alaS, Alanine--tRNA ligase, Lactococcus lactis

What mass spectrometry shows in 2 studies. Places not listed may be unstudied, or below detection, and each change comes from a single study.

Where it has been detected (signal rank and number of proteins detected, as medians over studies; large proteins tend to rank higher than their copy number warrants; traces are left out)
cultured cells — rank 79 of 890 (1 study)
cultured cells — rank 120 of 1000 (1 study)

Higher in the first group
pH 8 vs pH 6 — Lactococcus lactis subsp. lactis biovar diacetylactis FM03 cells from lactose-limited chemostats — 1.6-fold (n=4)